## TGGT1_261720 metal cation transporter, ZIP family protein in Toxoplasma gondii

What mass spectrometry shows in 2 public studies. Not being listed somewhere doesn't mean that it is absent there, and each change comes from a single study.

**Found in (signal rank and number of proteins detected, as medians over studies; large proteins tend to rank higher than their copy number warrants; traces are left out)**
- tachyzoites: no. 3500 of 5300 (1 study)

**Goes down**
- RNA-binding-deficient TgPRO mutant vs wild-type TgPRO, both at ambient 21% oxygen [Toxoplasma gondii tachyzoites (RH dKU80 background) complemented with TgPRO, grown in human fibroblasts and isolated]: 3.1x (n=3)
- 1% oxygen vs 21% oxygen, in parasites with wild-type TgPRO [Toxoplasma gondii tachyzoites (RH dKU80 background) complemented with TgPRO, grown in human fibroblasts and isolated]: 3.3x (n=3)